**Chst7, Carbohydrate sulfotransferase 7 in Mus musculus [Q9EP78]**

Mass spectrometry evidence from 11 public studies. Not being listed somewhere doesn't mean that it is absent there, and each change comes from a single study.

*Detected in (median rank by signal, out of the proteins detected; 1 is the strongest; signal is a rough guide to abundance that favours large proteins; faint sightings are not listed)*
spinal cord stem cell cultures [#3000 of 7700 (1 study)]
kidney tubules [#3100 of 6600 (1 study)]
spinal cord neural stem cells [#2900 of 5400 (1 study)]
neural stem cells [#2700 of 4000 (1 study)]
liver endothelial cells [#2800 of 4100 (1 study)]
embryonic fibroblasts [#4300 of 8500 (4 studies, 2300 to 4800)]
fibroblasts [#4400 of 7900 (1 study)]
posterior presomitic mesoderm [#4600 of 7800 (1 study)]
anterior presomitic mesoderm [#5100 of 7800 (1 study)]

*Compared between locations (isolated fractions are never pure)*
cranial vs spinal motor neurons, both untreated at 0 h [Mus musculus]: 4-fold higher (n=2)